**LD32918p (udt), Drosophila melanogaster**

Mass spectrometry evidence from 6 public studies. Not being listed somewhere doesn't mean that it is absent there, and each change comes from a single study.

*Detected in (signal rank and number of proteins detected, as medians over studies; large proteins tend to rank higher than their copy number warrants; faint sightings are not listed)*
- head; no. 1300 of 5300 (3 studies, 1300 to 1900)
- male accessory gland; no. 860 of 1500 (1 study)
- testis; no. 2800 of 5700 (1 study)
- prepupa; no. 3300 of 6900 (1 study)